ITGA6 (integrin, alpha 6) in Equus caballus

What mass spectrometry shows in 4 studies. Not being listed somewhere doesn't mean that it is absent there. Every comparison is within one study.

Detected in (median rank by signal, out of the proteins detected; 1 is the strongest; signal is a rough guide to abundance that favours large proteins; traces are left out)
- common digital extensor tendon: no. 730 of 3800 (1 study)
- superficial digital flexor tendon: no. 830 of 4600 (1 study)
- deep digital flexor tendon: no. 960 of 3900 (1 study)
- endometrium: no. 800 of 2000 (1 study)
- right atrium: no. 1500 of 4800 (1 study)
- left ventricle: no. 1600 of 4500 (1 study)
- left atrium: no. 1500 of 3500 (2 studies)
- right ventricle: no. 1800 of 4600 (1 study)